LOC100283392, Glutaredoxin-dependent peroxiredoxin in Zea mays

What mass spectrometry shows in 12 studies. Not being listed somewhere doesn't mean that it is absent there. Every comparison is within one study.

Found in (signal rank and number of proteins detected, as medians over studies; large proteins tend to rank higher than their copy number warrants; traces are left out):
• root (Zea mays with Herbaspirillum seropedicae); no. 130 of 1000 (1 study)
• leaf; no. 180 of 1500 (3 studies, 160 to 320)
• root; no. 210 of 1700 (4 studies, 66 to 290)
• leaf (Zea mays with Bipolaris maydis); no. 220 of 680 (1 study)
• embryo; no. 350 of 1400 (1 study)
• callus; no. 600 of 1400 (1 study)

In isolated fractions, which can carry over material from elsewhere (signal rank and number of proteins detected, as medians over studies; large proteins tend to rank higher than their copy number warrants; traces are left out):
• leaf, depleted of abundant proteins; no. 86 of 2100 (1 study)
• root, soluble fraction; no. 110 of 1100 (1 study)
• root apoplast, apoplastic fluid; no. 200 of 1200 (1 study)

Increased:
• RuBisCO-depleted leaf extracts of maize inbred B73; drought (10 days) vs well-watered, in inbred B73: 1.5-fold (n=3)

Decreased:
• leaves of popcorn inbred line P2 (high nitrogen use efficiency) at V6 stage; low nitrogen (10% N) vs high nitrogen (100% N): 2.9-fold (n=3)
• leaves of popcorn inbred line L80 (low nitrogen use efficiency) at V6 stage; low nitrogen (10% N) vs high nitrogen (100% N): 1.7-fold (n=3)